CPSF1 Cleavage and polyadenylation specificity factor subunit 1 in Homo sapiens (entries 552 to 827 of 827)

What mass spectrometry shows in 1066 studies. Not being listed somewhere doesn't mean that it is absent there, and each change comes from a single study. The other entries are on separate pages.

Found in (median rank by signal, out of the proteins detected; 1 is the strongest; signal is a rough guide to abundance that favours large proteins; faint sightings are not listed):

* kidney endothelial cells: no. 3300 of 8500 (1 study)
* Huh7 xenograft tumor (Homo sapiens with Mus musculus): no. 2400 of 4400 (1 study)
* cardiac microtissues: no. 1900 of 2800 (1 study)
* SW48 cells: no. 2100 of 3400 (1 study)
* bronchial epithelial cells: no. 2400 of 4600 (2 studies, 2400 to 2500)
* SK-BR-3 cells: no. 2700 of 5700 (2 studies, 1600 to 3900)
* ovarian carcinoma: no. 2400 of 4400 (1 study)
* lung endothelial cells: no. 3400 of 8500 (1 study)
* liver: no. 2600 of 5100 (9 studies, middle half 2400 to 3800)
* pancreatic tumor epithelium: no. 2100 of 3200 (1 study)
* colon: no. 2400 of 4400 (3 studies, 1800 to 2900)
* pheochromocytoma cells: no. 2200 of 3600 (1 study)
* mesangial cells: no. 3100 of 6800 (1 study)
* colorectal tumor: no. 2900 of 6100 (3 studies, 2800 to 3600)
* stem cell-derived cardiomyocyte aggregates: no. 2300 of 4000 (1 study)
* low-grade serous ovarian carcinoma cell lines: no. 2700 of 5500 (1 study)
* CD8+ T cell clones: no. 2000 of 2800 (1 study)
* substantia nigra: no. 2700 of 5200 (1 study)
* cultured adipocytes: no. 2900 of 6000 (1 study)
* NLF cells: no. 2200 of 3600 (1 study)
* kidney cortex: no. 2900 of 6200 (1 study)
* cardiac endothelial cells: no. 3400 of 8400 (1 study)
* oral squamous cell carcinoma: no. 2500 of 4600 (1 study)
* A431/CCKBR cells: no. 2200 of 3500 (1 study)
* SK-N-SH cells (Homo sapiens with West Nile virus): no. 2100 of 3200 (1 study)
* macrophages: no. 2300 of 3600 (2 studies, 2100 to 2400)
* blood outgrowth endothelial cells: no. 3400 of 8300 (1 study)
* bronchial epithelial cells (Homo sapiens with Severe acute respiratory syndrome coronavirus 2): no. 2800 of 5400 (1 study)
* EBC-1 cells: no. 3200 of 7100 (1 study)
* colorectal adenoma: no. 2700 of 5200 (2 studies, 2400 to 3000)
* colon mucosa: no. 2400 of 4100 (2 studies, 2200 to 2600)
* iPSC-derived midbrain progenitor cells: no. 3100 of 6700 (1 study)
* liver endothelial cells: no. 3500 of 8400 (1 study)
* RPE1 cells: no. 2700 of 5100 (2 studies, 2400 to 3000)
* HCT-15 cells: no. 2800 of 5400 (1 study)
* IMR-90 cells: no. 3300 of 7500 (1 study)
* ACHN cells: no. 2300 of 3400 (1 study)
* Caki-1 cells: no. 2200 of 3400 (1 study)
* HGEK-16 gingival keratinocytes: no. 2200 of 3100 (1 study)
* jejunal enterocytes: no. 3000 of 6200 (1 study)
* monocyte-derived mature dendritic cells (Homo sapiens with Human alphaherpesvirus 1): no. 2400 of 3900 (1 study)
* stem cell-derived islets: no. 2700 of 4700 (1 study)
* HGEK-16 gingival keratinocytes (Homo sapiens with Aggregatibacter actinomycetemcomitans): no. 2300 of 3300 (1 study)
* kidney: no. 2600 of 4500 (3 studies, 2500 to 3500)
* HGEK-16 gingival keratinocytes (Homo sapiens with Aggregatibacter aphrophilus): no. 2300 of 3300 (1 study)
* meibomian gland carcinoma cells: no. 2400 of 3800 (1 study)
* Purkinje cells: no. 2300 of 3400 (1 study)
* primary hepatocytes: no. 2900 of 5400 (2 studies, 2600 to 3200)
* carotid atherosclerotic plaque: no. 2600 of 4400 (1 study)
* OMM2.5 cells: no. 2300 of 3400 (1 study)
* endometrium: no. 2600 of 4000 (1 study)
* coronary artery endothelial cells: no. 2800 of 4800 (2 studies, 2400 to 3200)
* bile duct: no. 2800 of 4600 (1 study)
* monocyte-derived mature dendritic cells: no. 2600 of 3800 (1 study)
* limbal epithelial stem cells: no. 2700 of 4100 (1 study)
* HK-2 cells (Homo sapiens with Severe acute respiratory syndrome coronavirus 2): no. 2800 of 4300 (1 study)
* intestinal epithelial cell monolayers: no. 3100 of 5500 (1 study)
* LGG275 astrocytoma cells: no. 3100 of 5300 (1 study)
* MDA-MB-415 cells: no. 2700 of 4000 (1 study)
* SK-N-BE(2)-C cells: no. 2900 of 4700 (1 study)
* articular chondrocytes: no. 3600 of 7200 (1 study)
* jejunal mucosa: no. 3400 of 6400 (1 study)
* mature monocyte-derived dendritic cells: no. 2600 of 3800 (1 study)
* OKF6/TERT1 cells: no. 2800 of 4100 (1 study)
* patient-derived glioblastoma cells: no. 2800 of 4100 (1 study)
* KGN cells: no. 2900 of 4600 (2 studies, 2500 to 3300)
* pancreatic stroma: no. 3200 of 5300 (1 study)
* skeletal muscle: no. 3100 of 5100 (1 study)
* heart left ventricle: no. 3600 of 6800 (2 studies, 2900 to 4300)
* brain: no. 3200 of 5500 (2 studies, 3200 to 3300)
* high-grade glioma: no. 3000 of 4600 (1 study)
* exocrine pancreas parenchyma: no. 3400 of 5900 (1 study)
* prefrontal cortex: no. 4100 of 8500 (1 study)
* intestinal organoid monolayers (Homo sapiens with microbial community): no. 3600 of 6300 (1 study)
* luminal progenitor cells: no. 3400 of 5800 (1 study)
* microglia: no. 3900 of 7200 (1 study)
* skin organoid epidermis: no. 3800 of 7100 (1 study)
* kidney tubules: no. 3200 of 5000 (1 study)
* differentiated neural progenitor cells: no. 3500 of 5900 (1 study)
* iPSC-derived midbrain dopaminergic neurons: no. 4100 of 6800 (2 studies, 4000 to 4100)
* LX-2 cells: no. 4300 of 7300 (2 studies, 4300 to 4400)
* thoracic aorta: no. 4300 of 6800 (1 study)
* 2-cell embryo: no. 4100 of 6100 (1 study)
* germinal vesicle oocytes: no. 4100 of 6000 (1 study)

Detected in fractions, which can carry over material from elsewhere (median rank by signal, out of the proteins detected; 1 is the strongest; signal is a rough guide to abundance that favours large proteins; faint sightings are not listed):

* HEK293F cells, nucleus: no. 140 of 5100 (1 study)
* Huh7 cells, nucleus: no. 160 of 4200 (1 study)
* hippocampus, lysis buffer extract: no. 210 of 4300 (1 study)
* RPE1 cells, chromatin: no. 260 of 4600 (1 study)
* HEK293 cells, chromatin: no. 280 of 4500 (1 study)
* U2OS cells, chromatin: no. 270 of 3600 (2 studies, 230 to 310)
* REH cells, nucleus: no. 170 of 1400 (1 study)
* HAP1 cells, nucleus: no. 230 of 2400 (1 study)
* HCT116 cells, nucleus: no. 340 of 3100 (4 studies, 110 to 1000)
* hippocampus, RIPA buffer extract: no. 490 of 4200 (1 study)
* HEK293 cells, Sarkosyl-soluble fraction: no. 450 of 3300 (1 study)
* KBM-7 cells, chromatin: no. 460 of 3200 (1 study)
* HEK293 cells, exported nanoparticle-condensate complexes: no. 430 of 2500 (1 study)
* DiFi cells, extracellular nanoparticles: no. 320 of 1300 (1 study)
* 1411H cells, culture medium: no. 290 of 990 (1 study)
* retina, RIPA buffer extract: no. 620 of 4600 (1 study)
* U2OS cells, nucleus: no. 540 of 3100 (1 study)
* HL-60 cells, nucleus: no. 360 of 1300 (1 study)
* U2OS cells, microtubule-enriched residue: no. 540 of 2800 (1 study)
* fibroblasts, nucleus (Homo sapiens with Murine respirovirus): no. 840 of 6600 (1 study)
* HEK293T cells, microsomes: no. 850 of 6400 (1 study)
* foreskin fibroblasts, nucleus: no. 710 of 4500 (1 study)
* MCF-7 cells, extracellular vesicles: no. 480 of 2000 (1 study)
* fibroblasts, nucleus: no. 890 of 6600 (1 study)
* naive pluripotent stem cells, chromatin: no. 830 of 5600 (1 study)
* retina, lysis buffer extract: no. 780 of 4400 (1 study)
* Jurkat cells, nucleus: no. 520 of 1900 (1 study)
* HEK293T cells, FUS droplets: no. 590 of 2400 (1 study)
* K562 cells, NP-40-soluble fraction: no. 1000 of 5400 (1 study)
* kidney organoids, cellular fraction: no. 920 of 4100 (1 study)
* BEAS-2B cells, nucleus: no. 860 of 3600 (1 study)
* HEK293 cells, nucleoplasm: no. 980 of 4000 (1 study)
* PC-3 cells, membranes: no. 1200 of 4600 (1 study)
* rhabdomyosarcoma cells, membranes: no. 1300 of 4500 (1 study)
* MDA-MB-231 cells, nucleus: no. 1400 of 4600 (1 study)
* LS1034 cells, culture medium: no. 1600 of 5700 (1 study)
* angular gyrus, sarkosyl-insoluble fraction: no. 2000 of 7500 (1 study)
* engineered vascular tissue, ECM-enriched extract (guanidine): no. 2000 of 7800 (1 study)
* IMR-90 cells, insoluble fraction: no. 2100 of 7300 (1 study)
* glioblastoma cells, mitochondria-associated membranes: no. 2200 of 7500 (1 study)

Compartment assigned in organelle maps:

* nucleus: U2OS cells, NCI-H1568 cells, NCI-H2009 cells, NCI-H727 cells, HEK293 cells, THP-1 cells, iNeurons, HCT116 cells, CFBE41o- cells

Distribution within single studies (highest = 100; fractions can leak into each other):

* embryoid bodies 100, induced pluripotent stem cells 84, foreskin fibroblasts 49
* RPMI-7951 cells 100, A375 cells 76, G-361 cells 74, SH-4 cells 65, down to SK-MEL-1 cells 45
* embryonic stem cells 100, 2102Ep cells 44, foreskin fibroblasts 7
* induced pluripotent stem cells 100, iPSC-derived endothelial cells 24, HUVEC 22
* stromal vascular fraction 100, white adipose tissue 55, adipocytes 35
* Huh7 cells 100, HepG2 cells 79, HuH-6 cells 78, Hep3B cells 76, down to HLE cells 46
* Panc 10.05 cells 100, AsPC-1 cells 33, HPAC cells 29, PANC-1 cells 22, down to SW1990 cells 19
* Huh7 cells 100, HepG2 cells 79, Huh-6 cells 77, Hep3B cells 75, down to HLE cells 46
* IGROV1 cells 100, A2780 cells 77, NIH:OVCAR-3 cells 77, OVSAHO cells 74, down to KURAMOCHI cells 48
* fractions of neural stem cells: nucleus 100, whole 43, cytosol 37
* fractions of MDA-MB-231 cells: small extracellular vesicles 100, blebbisomes 28, motile vesicles 25

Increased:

* development group (neonates and infants) vs children and adults — brain microvessels isolated from post-mortem human cortex — 1.6-fold (n=10)
* primary colorectal cancer tumour vs normal colon tissue — formalin-fixed paraffin-embedded tissue from colorectal cancer patients — 1.5-fold (n=16)
* cysteine-free medium vs complete medium (24 h) — human HEK293T cells — 1.5-fold (n=4)
* MG132 vs DMSO in cysteine-free medium — human HEK293T cells — 2.6-fold (n=4)
* MLN4924 vs DMSO in cysteine-free medium — human HEK293T cells — 1.8-fold (n=4)
* iPSC 201B7 vs parental dermal fibroblasts — human induced pluripotent stem cells 201B7 vs human dermal fibroblasts HDF1388 in culture — 2.2-fold (n=3)
* day 7 of differentiation vs day 0 iPSCs — human Ff-I01 iPSCs differentiated into hepatocyte-like cells in 2D culture — 1.7-fold (n=3)
* day 9 of differentiation vs day 0 iPSCs — human Ff-I01 iPSCs differentiated into hepatocyte-like cells in 2D culture — 1.4-fold (n=3)
* hepatocellular carcinoma tumor vs adjacent non-tumor tissue — liver tissue from patients with hepatocellular carcinoma — 3-fold (n=124)
* lymphocyte-rich hepatocellular carcinoma vs adjacent normal tissue — formalin-fixed paraffin-embedded liver tissue from patients with hepatocellular carcinoma — 1.9-fold (n=13)
* hepatocellular carcinoma tumor vs adjacent non-tumorous liver — immune cell-depleted cell pellets (tumor, hepatocyte and stromal cells) from liver tissue of patients with hepatocellular carcinoma — 1.7-fold (n=29)
* day 10 vs day 1 of differentiation, without IGF1 — primary human myotubes differentiated in culture from skeletal muscle myoblasts in serum-free medium — 2.7-fold (n=4)
* day 10 vs day 1 of differentiation, with IGF1 — primary human myotubes differentiated in culture from skeletal muscle myoblasts in serum-free medium — 2.7-fold (n=4)
* Sertoli cell only syndrome vs obstructive azoospermia with normal spermatogenesis — formalin-fixed paraffin-embedded testis biopsies from men with azoospermia — 1.8-fold (n=9)
* TNF plus cycloheximide (24 h) vs before treatment — culture supernatant of human THP-1 cells — 2-fold (n=4)

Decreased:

* PRDX6 knockdown vs control siRNA — human A549 lung carcinoma cells — 1.6-fold (n=3)
* PRDX6 knockdown vs control siRNA, both with 4 Gy ionizing radiation — human A549 lung carcinoma cells — 1.8-fold (n=3)
* RS-35d (20 µM, 24 h) vs DMSO vehicle — human BxPC-3 pancreatic ductal adenocarcinoma cells — 2.2-fold (n=3)
* day 70 vs day 0 of differentiation — human cerebral organoids derived from stem cells — 1.4-fold (n=4)
* day 120 vs day 0 of differentiation — human cerebral organoids derived from stem cells — 1.4-fold (n=4)
* 12 h after BCR stimulation vs before stimulation — primary chronic lymphocytic leukemia B cells from peripheral blood of patients, cultured ex vivo — 1.5-fold (n=6)
* cortical organoids (IDMA medium) vs undifferentiated iPSCs — 10-week cortical organoids differentiated from human induced pluripotent stem cells vs human induced pluripotent stem cells (UCLiOO017-A-1 line) — 3-fold (n=3)
* cortical organoids (BrainPhys medium) vs undifferentiated iPSCs — 10-week cortical organoids differentiated from human induced pluripotent stem cells vs human induced pluripotent stem cells (UCLiOO017-A-1 line) — 3.6-fold (n=3)
* 17-AAG vs DMSO, in wild-type cells — human cultured cell line — 1.6-fold (n=3)
* 3D bioreactor vs 2D plate culture, exomeres — conditioned medium of human DiFi colorectal cancer cells — quantified only in Exomere 2D (n=3)
* day 12 of hepatogenic differentiation vs day 0 undifferentiated — human induced pluripotent stem cells undergoing hepatogenic differentiation — 1.8-fold (n=4)
* ionizing radiation-induced senescence vs proliferating cells — human hTERT RPE-1 retinal pigment epithelial cells — 1.9-fold (n=4)
* day 7 vs day 0 of differentiation — human imBMEP-A immortalized bone marrow erythroid progenitor cells — 2.3-fold (n=8)
* DMAG-17 (3 days) vs untreated — proliferative early-passage human IMR90 lung fibroblasts — 1.7-fold (n=3)
* Ngn2-induced neurons (18 days) vs hiPSCs — human hiPSC-derived Ngn2-induced neurons vs human hiPSCs — 2.3-fold (n=2)
* day 2 vs day 0 of neuronal differentiation — H9 human embryonic stem cells differentiating into induced neurons by NGN2 induction — 1.4-fold (n=2)
* day 4 vs day 0 of neuronal differentiation — H9 human embryonic stem cells differentiating into induced neurons by NGN2 induction — 1.6-fold (n=2)
* day 6 vs day 0 of neuronal differentiation — H9 human embryonic stem cells differentiating into induced neurons by NGN2 induction — 1.4-fold (n=2)
* day 8 vs day 0 of neuronal differentiation — H9 human embryonic stem cells differentiating into induced neurons by NGN2 induction — 1.4-fold (n=2); this study has 2 more such comparisons
* 9 days of differentiation vs undifferentiated iPSCs — human iPSC-derived NGN2-induced glial-free excitatory neurons (igNeurons) differentiated from iPSCs — 1.5-fold (n=3)
* day 7 of neuronal induction vs undifferentiated iPSCs — human iPSC-derived cells carrying doxycycline-inducible NGN2, cultured feeder-free — 1.8-fold (n=3)
* day 14 of neuronal induction vs undifferentiated iPSCs — human iPSC-derived cells carrying doxycycline-inducible NGN2, cultured feeder-free — 2-fold (n=3)
* iPSC-derived endothelial cells (day 21) vs undifferentiated iPSCs — human iPSC-derived endothelial cells vs human induced pluripotent stem cells — 3.2-fold (n=3)
* day 17 of differentiation vs day 0 — human induced pluripotent stem cells differentiated into keratinocytes in culture — 1.7-fold (n=5)
* day 10 of neuronal differentiation vs undifferentiated iPSCs — human KOLF2.1J iPSCs differentiated into neurons in culture — 1.6-fold (n=5)
* day 14 of neuronal differentiation vs undifferentiated iPSCs — human KOLF2.1J iPSCs differentiated into neurons in culture — 2-fold (n=5)
* day 21 of neuronal differentiation vs undifferentiated iPSCs — human KOLF2.1J iPSCs differentiated into neurons in culture — 2.3-fold (n=5)
* day 28 of neuronal differentiation vs undifferentiated iPSCs — human KOLF2.1J iPSCs differentiated into neurons in culture — 2.6-fold (n=5)
* day 21 of differentiation vs day 0 iPSCs — human Ff-I01 iPSCs differentiated into hepatocyte-like cells in 2D culture — 1.3-fold (n=3)
* apical-out suspension culture vs Matrigel culture, both in differentiation medium for 6 days — human jejunal enteroids derived from adult stem cells — 1.6-fold (n=4)
* heat shock (1 h recovery) vs mock shock — NP-40-soluble proteins of human K562 cells — 1.3-fold (n=3)
* heat shock (2 h recovery) vs mock shock — NP-40-soluble proteins of human K562 cells — 1.3-fold (n=3)
* ATP6V1E1 knockdown vs non-targeting control — lysosomes isolated by Lyso-IP from human K562 CRISPRi cells (total lysosomal extract) — 2.3-fold (n=3)
* LNCaP prostate cancer cells vs benign RWPE-1 cells, both in MEM — human LNCaP prostate cancer cells vs human RWPE-1 benign prostate epithelial cells — 1.6-fold (n=3)
* classical Hodgkin lymphoma cells vs small lymphocytic lymphoma cells — laser-microdissected cells from FFPE lymph node tissue of a patient with composite lymphoma — 2.4-fold (n=4, technical repeats)
* palbociclib (7 days) vs DMSO, in serum-containing medium — human MDA-MB-231 breast cancer cells — 1.4-fold (n=2)
* palbociclib (7 days) vs DMSO, serum-free medium for the last 24 h — human MDA-MB-231 breast cancer cells — 1.3-fold (n=3)
* wheldone (1 µM, 24 h) vs DMSO — human OV231 ovarian cancer cells — 1.8-fold (n=3)
* wheldone (1 µM, 24 h) vs DMSO — human OVCAR3 ovarian cancer cells — 1.5-fold (n=3)
* day 8 vs day 0 of neuronal induction, 2D culture — human ReNcell neural stem cells differentiated into neurons — 1.5-fold (n=2)
* day 18 vs day 0 of neuronal induction, 2D culture — human ReNcell neural stem cells differentiated into neurons — 1.6-fold (n=2)
* MZ1-resistant vs parental — human SUM159 breast cancer cells — 1.6-fold (n=4)
* aging vs control — human WI-38 fibroblast cells — 1.8-fold

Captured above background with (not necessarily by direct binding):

* HA-SARS-CoV ORF9b pull-down vs control pull-down — anti-HA pull-downs from human A549 cells expressing HA-tagged viral proteins — 3.1-fold (n=4)
* BirA*-TLK2 pull-down vs BirA* alone — streptavidin pull-downs of biotinylated proteins from human AD-293 cells transiently expressing BirA* fusions, grown with biotin — 3.1-fold (n=9)
* DHX15 pull-down vs control IgG — immunoprecipitates from cultured human cells carrying a control Renilla sgRNA — 5.1-fold (n=3)
* Ub-ADPr probe pull-down vs Ub75 control probe, without H2O2 — streptavidin pull-downs of biotinylated ubiquitin probes from human cell lysate — quantified only in Ub-ADPr no H2O2 (n=3)
* SpCas9-Flag pull-down vs negative control pull-down — anti-FLAG pull-downs from human DU145 cells — quantified only in SpCas9-Flag (n=3)
* ZC3H4-TurboID pull-down vs wild-type control pull-down — streptavidin pull-downs from human HCT116 cells — 3-fold (n=5)
* RPN11-tag pull-down vs untagged wild-type control, both crosslinked — streptavidin pull-downs from human HCT116 cells — 4-fold (n=2)
* nsp1-BioID2 pull-down vs BioID2-HA control pull-down — streptavidin pull-downs of biotinylated proteins from human HEK293 cells expressing BioID2 fusions — 5-fold (n=2)
* EYA4-APEX vs cytosolic APEX — APEX proximity-labelling streptavidin pull-downs from human HEK293 cells expressing mu-opioid receptor — 5.2-fold (n=3)
* full-length RNPS1-TurboID vs NLS-TurboID control — streptavidin pull-downs of biotinylated proteins from human HEK293 Flp-In T-REx cells expressing FLAG-TurboID constructs — 4.1-fold (n=4)
* full-length RNPS1-UltraID vs NLS-UltraID control — streptavidin pull-downs of biotinylated proteins from human HEK293 Flp-In T-REx cells expressing Myc-UltraID constructs — quantified only in RNPS1 full-length (n=4)
* BmTyr with Cu labeling vs untransfected — human HEK293T cells, nucleus proximity-labeling samples — quantified only in BmTyr Cu (n=3)
* TurboID-FOXD1 pull-down vs TurboID alone — streptavidin pull-downs from human 293T cells expressing TurboID — 13-fold (n=3)
* TurboID-FOXI1 pull-down vs TurboID alone — streptavidin pull-downs from human 293T cells expressing TurboID — 8.4-fold (n=3)
* TurboID-FOXN4 pull-down vs TurboID alone — streptavidin pull-downs from human 293T cells expressing TurboID — quantified only in FOXN4 bait (n=3)
* EGFP-RBM10 pull-down vs EGFP alone, both untreated — anti-GFP pull-downs from human HEK293T cells expressing EGFP-RBM10 vs anti-GFP pull-downs from human HEK293T cells expressing EGFP — 3.3-fold (n=3)
* SRRM2-mVenus pull-down vs mVenus alone — anti-GFP pull-downs from human HEK293T cells — 8.7-fold (n=3)
* SRRM2 S1444P-mVenus pull-down vs mVenus alone — anti-GFP pull-downs from human HEK293T cells — 7.8-fold (n=3)
* HA-tagged IGF2BP2 pull-down vs empty-vector control pull-down, mock-infected — anti-HA pull-downs from human Huh7.5 hepatoma cells — 9.9-fold (n=5)
* HA-tagged IGF2BP2 pull-down vs empty-vector control pull-down, Zika virus-infected — anti-HA pull-downs from human Huh7.5 hepatoma cells — 4.8-fold (n=5)
* PRPF6 pull-down vs no-antibody control — immunoprecipitates from iPSC-derived human neural stem cells (day 15) — quantified only in PRPF6 IP (n=4)
* TRIM24 pull-down vs IgG — RIME pull-downs from human MCF-7 cells — 3.4-fold (n=4)
* ERα pull-down vs IgG, both dTRIM24-treated — RIME pull-downs from human MCF-7 cells — quantified only in ER dTRIM24 (n=4)
* anti-ER pull-down vs rabbit IgG, both DMSO-treated — RIME pull-downs from human MCF7 cells — 110-fold (n=4)
* anti-ER pull-down vs rabbit IgG, both Nutlin-treated — RIME pull-downs from human MCF7 cells — 27-fold (n=4)
* SRSF7-GFP pull-down vs GFP alone, both with DMSO-free untreated cells — anti-GFP pull-downs from human MDA-MB-231 cells expressing SRSF7-GFP vs anti-GFP pull-downs from human MDA-MB-231 cells expressing GFP — 5.5-fold (n=4)
* CXXC1 pull-down vs IgG control — anti-IgG, anti-CXXC1 and anti-SETD1 immunoprecipitations from human multiple myeloma cells — 6.4-fold (n=4)
* anti-PCGF6 pull-down vs rabbit IgG, DMSO-treated cells — RIME pull-downs from human OCI-Ly7 lymphoma cells — 5-fold (n=4)
* nuclear HSL immunoprecipitation vs IgG control — nuclear anti-HSL immunoprecipitates from human preadipocytes vs nuclear anti-IgG immunoprecipitates from human preadipocytes — 63-fold (n=3)
* NS5 BioID vs negative control — BioID proximity-labelled proteins from human T-REx HEK293 cells — 6.1-fold (n=4)
* HA-RPB3 pull-down vs untagged control pull-down — anti-HA pull-downs of the chromatin fraction from human U2OS SPT6-AID cells — 48-fold (n=3)
* MCL1 pull-down vs control IgG, in control siRNA cells — immunoprecipitates from human U2OS cells — 2.1-fold (n=3)
* MCL1 pull-down vs control IgG, in HUWE1 siRNA cells — immunoprecipitates from human U2OS cells — 2.2-fold (n=3)
* ZNF436-TurboID pull-down vs GFP control pull-down, both with biotin — streptavidin pull-downs from human embryonic stem cell-derived ventricular cardiomyocytes — 2.4-fold (n=2)

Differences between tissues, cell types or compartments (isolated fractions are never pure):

* embryonal carcinoma cells vs foreskin fibroblasts — Homo sapiens — 6.4-fold higher (n=3)
* primary adipocytes vs stromal vascular fraction — Homo sapiens — 2.8-fold lower (n=7)
* nucleus vs cytosol, resting cells — Homo sapiens CD4+ T cells — 6.2-fold higher (n=3)
* isolated cerebral vessels vs bulk cortical tissue — cortical brain tissue of healthy adult humans — 2.6-fold higher (n=4)
* nucleus vs cytoplasm in mock-infected cells — Homo sapiens cultured cells — 50-fold higher (n=4)
* exomeres vs extracellular vesicle pellet, 2D culture — conditioned medium of human DiFi colorectal cancer cells — 2.1-fold lower (n=3)
* supermeres vs extracellular vesicle pellet, 2D culture — conditioned medium of human DiFi colorectal cancer cells — quantified only in EV pellet 2D (n=3)
* embryonic stem cells vs foreskin fibroblasts — Homo sapiens — 12-fold higher (n=3)
* fibroblasts vs iPSCs — Homo sapiens — 1.7-fold lower (n=3)
* foreskin fibroblasts vs H9 embryonic stem cells — Homo sapiens — 1.4-fold lower (n=3)
* foreskin fibroblasts vs HS980 embryonic stem cells — Homo sapiens — 1.4-fold lower (n=3)
* nuclear vs cytoplasmic fraction, mock-infected — Homo sapiens foreskin fibroblasts — 25-fold higher (n=3)
* HCT116 vs HCT15 cells, both with BSA vehicle — Homo sapiens — 1.7-fold higher (n=6)
* nuclear fraction vs cytoplasmic fraction — Homo sapiens HEK293F cells — 28-fold higher (n=4)
* HT-29 cells vs iPSCs — Homo sapiens — 1.5-fold lower (n=3)
* HUVECs vs iPSCs — Homo sapiens — 3.6-fold lower (n=3)
* neurites vs somata, wild-type ZNF804A — Homo sapiens iPSC-derived cortical neurons — 2.2-fold lower (n=5)
* 30,000 g pellet vs 10,000 g pellet — extracellular vesicles from conditioned medium of human Jurkat cells — 3.3-fold lower (n=3)
* 100,000 g pellet vs 10,000 g pellet — extracellular vesicles from conditioned medium of human Jurkat cells — 2.6-fold lower (n=3)
* KURAMOCHI vs OVSAHO cells — Homo sapiens — 1.5-fold lower (n=6)
* KURAMOCHI vs NIHOVCAR3 cells — Homo sapiens — 1.6-fold lower (n=6)
* CD44-negative GLAST-negative oligodendrocyte-like cells vs CD44-positive GLAST-positive astrocyte-like cells — sorted cells of the IDH1-mutant astrocytoma-derived line LGG275 after growth factor withdrawal — 1.6-fold higher (n=3)
* MoVes vs small EVs — extracellular vesicles from human MDA-MB-231 breast cancer cells — 3.9-fold lower (n=3)
* nucleus vs whole cell input — human neural stem cells — 2.4-fold higher (n=4)
* nucleus vs cytosol — human neural stem cells — 2.7-fold higher (n=4)
* RKO cells vs iPSCs — Homo sapiens — 1.4-fold lower (n=3)
* SCC-25 cells vs HSC-6 cells — Homo sapiens — 1.5-fold lower (n=3)
* whole adipose tissue vs stromal vascular fraction — Homo sapiens — 1.7-fold lower (n=7)

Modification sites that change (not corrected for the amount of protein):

* K420 acetylation (Q10570): MS-275 (3 µM, 24 h) vs untreated — human HAP1 cells — 1.9-fold higher (n=3)
* K420 acetylation (Q10570): HDAC3 knockout with catalytically inactive HDAC3 vs wild type — human HAP1 cells — 2-fold higher (n=3)
* S168 phosphorylation (Q10570): glucagon vs vehicle — human hepatocellular carcinoma cells, phosphopeptide-enriched — quantified only in glucagon (n=4)
* S674 phosphorylation (Q10570): MRTX1257 (24 h) vs DMSO — human NCI-H358 lung cancer cells — 1.7-fold higher (n=4)
* S674 phosphorylation (Q10570): MRTX1257 (24 h) vs DMSO — human MIA PaCa-2 pancreatic cancer cells — 1.7-fold higher (n=4)
* S756 phosphorylation (Q10570): MRTX1257 (24 h) vs DMSO — human NCI-H358 lung cancer cells — 1.5-fold lower (n=4)
* S756 phosphorylation (Q10570): MRTX1257 (24 h) vs DMSO — human MIA PaCa-2 pancreatic cancer cells — 1.6-fold lower (n=4)
* S756 phosphorylation (Q10570): vvDD-IL2 vaccinia virus infection vs mock — human PANC-1 pancreatic carcinoma cells — 1.3-fold lower (n=4)
* S756 phosphorylation (Q10570): 2 µM rosiglitazone vs solvent control — differentiated human SGBS adipocytes at day 12 — 2.1-fold higher (n=4)
* S756 phosphorylation (Q10570): 8 days vs 0 min of differentiation — human pluripotent stem cells differentiating into cerebral organoids — 1.4-fold lower (n=4)
* S766 phosphorylation (Q10570): hypoxia and glucose deprivation vs normoxia and glucose-replete — human 5637 bladder cancer cells — 3.5-fold higher (n=3)
* S766 phosphorylation (Q10570): Salmonella infection (30 min) vs uninfected — human HCT116 cells — 2.1-fold higher (n=3)
* S766 phosphorylation (Q10570): Salmonella infection (2 h) vs uninfected — human HCT116 cells — 1.9-fold higher (n=3)
* S766 phosphorylation (Q10570): overnight delay vs direct processing, both snap-frozen — mononuclear cells from acute myeloid leukemia patient blood, snap-frozen — 2.7-fold higher (n=2)
* S766 phosphorylation (Q10570): MRTX1257 (24 h) vs DMSO — human MIA PaCa-2 pancreatic cancer cells — 1.4-fold higher (n=4)
* S766 phosphorylation (Q10570): differentiated adipocytes (solvent) vs preadipocytes — differentiated human SGBS adipocytes at day 12 vs human SGBS preadipocytes — 5.5-fold lower (n=4)
* S766 phosphorylation (Q10570): LB-100 (4 µM, 12 h) vs untreated — human SW-480 colorectal adenocarcinoma cells — 2.7-fold higher (n=4)
* S766 phosphorylation (Q10570): MRTX1257 (72 h) vs DMSO — human SW837 colorectal cancer cells — 1.4-fold higher (n=4)
* S766 phosphorylation (Q10570): ionizing irradiation vs untreated, urea lysis — human U2OS osteosarcoma cells — 1.9-fold higher (n=3)
* S766 phosphorylation (Q10570): ionizing irradiation vs untreated, RNA-Bee lysis — human U2OS osteosarcoma cells — 2.1-fold higher (n=3)